**ZRT3 – Zinc-regulated transporter 3 in Saccharomyces cerevisiae**

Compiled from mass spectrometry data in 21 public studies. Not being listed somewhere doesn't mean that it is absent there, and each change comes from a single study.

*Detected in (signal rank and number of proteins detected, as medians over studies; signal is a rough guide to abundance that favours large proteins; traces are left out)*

- cultured cells | rank 1600 of 3800 (13 studies, middle half 1300 to 2200)

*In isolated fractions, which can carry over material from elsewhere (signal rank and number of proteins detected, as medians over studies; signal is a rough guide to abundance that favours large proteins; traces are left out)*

- cultured cells, vacuolar membrane | rank 200 of 2600 (1 study)
- cultured cells, 6,000 g pellet | rank 660 of 4000 (1 study)
- cultured cells, carbonate-washed membranes | rank 610 of 2900 (1 study)
- cultured cells, mitochondria | rank 730 of 2800 (1 study)

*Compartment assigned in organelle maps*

- vacuole | yeast cells

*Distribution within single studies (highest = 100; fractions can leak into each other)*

- fractions of cultured cells: carbonate-washed membranes 100, ER membranes, Rtn1 immunoisolation 77, crude membranes 41, whole 16
- fractions of cultured cells: 6,000 g pellet 100, 3,000 g pellet 51, 1,000 g pellet 35, 12,000 g pellet 33, down to 24,000 g pellet 11

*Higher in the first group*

- tunicamycin (4 h) vs untreated — wild-type Saccharomyces cerevisiae cells grown in SCD medium — 1.7-fold (n=4)
- glucose starvation in SC medium for 20 h vs exponential growth in glucose medium — haploid Saccharomyces cerevisiae cells grown in SCD medium — 1.6-fold (n=4)

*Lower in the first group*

- 42 °C for 60 min vs 25 °C, wild type — Saccharomyces cerevisiae cells — quantified only in WT pellet 25C (n=3)
- oleate vs glucose as carbon source — whole cells of Saccharomyces cerevisiae strain BY4741 — 1.5-fold (n=4)
- prior heat shock vs no heat shock, 20 h glucose starvation — haploid Saccharomyces cerevisiae cells grown in SCD medium — 1.7-fold (n=4)

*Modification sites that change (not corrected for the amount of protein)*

- S178 phosphorylation (P34240): nitrogen starvation vs exponential growth, wild type — Saccharomyces cerevisiae wild-type cells grown in synthetic dextrose complete medium — 2.4-fold lower (n=6)
- S178 phosphorylation (P34240): starvation vs exponential growth — Saccharomyces cerevisiae BY4741 cells — 11-fold lower (n=2)
- S188 phosphorylation (P34240): rapamycin for 1 h vs untreated, in npr1 deletion cells — Saccharomyces cerevisiae cells grown in synthetic dextrose complete medium — 2.4-fold lower (n=3)
- S188 phosphorylation (P34240): nitrogen starvation vs exponential growth, wild type — Saccharomyces cerevisiae wild-type cells grown in synthetic dextrose complete medium — 2-fold lower (n=6)
- S188 phosphorylation (P34240): starvation vs exponential growth — Saccharomyces cerevisiae BY4741 cells — 2.2-fold lower (n=2)
- S233 phosphorylation (P34240): nitrogen starvation vs exponential growth, wild type — Saccharomyces cerevisiae wild-type cells grown in synthetic dextrose complete medium — 1.6-fold higher (n=6)
- S233 phosphorylation (P34240): starvation vs exponential growth — Saccharomyces cerevisiae BY4741 cells — 3.5-fold higher (n=2)